**Mus musculus Hist1h1c, Histone cluster 1, H1c**

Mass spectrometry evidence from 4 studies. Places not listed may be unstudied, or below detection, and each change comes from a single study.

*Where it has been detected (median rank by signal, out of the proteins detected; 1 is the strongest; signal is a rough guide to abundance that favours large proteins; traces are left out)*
- muscle | no. 180 of 3500 (1 study)
- Hepa 1-6 cells | no. 300 of 4500 (1 study)

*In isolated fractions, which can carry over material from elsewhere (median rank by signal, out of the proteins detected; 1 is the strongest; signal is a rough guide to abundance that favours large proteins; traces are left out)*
- MH-S cells, extracellular vesicles | no. 1200 of 4300 (1 study)

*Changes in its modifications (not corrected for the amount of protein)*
- S37 phosphorylation (UID34085): mouse IB10 embryonic stem cells | 1 Gy X-rays vs unirradiated, 4 h after irradiation | 1.6× lower (n=6)
- T147 phosphorylation (UID64539): mouse IB10 embryonic stem cells | 1 Gy X-rays vs unirradiated, 0.5 h after irradiation | 1.6× lower (n=6)
- T147 phosphorylation (UID64539): mouse IB10 embryonic stem cells | 1 Gy X-rays vs unirradiated, 4 h after irradiation | 1.7× lower (n=6)